Title: Zea mays LOC100273973 (Protein TIC110 chloroplastic)

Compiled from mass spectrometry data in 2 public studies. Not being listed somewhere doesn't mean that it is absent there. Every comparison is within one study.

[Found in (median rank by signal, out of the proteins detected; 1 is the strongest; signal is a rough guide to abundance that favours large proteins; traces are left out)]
• leaf; #410 of 1400 (2 studies, 360 to 460)

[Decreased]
• leaves of popcorn maize seedlings of the osmotic-tolerant inbred line 1824-2 | PEG osmotic stress vs control in tolerant line | 1.6x (n=3)
• leaves of popcorn maize seedlings of the osmotic-sensitive inbred line 1877-3 | PEG osmotic stress vs control in sensitive line | 2.3x (n=3)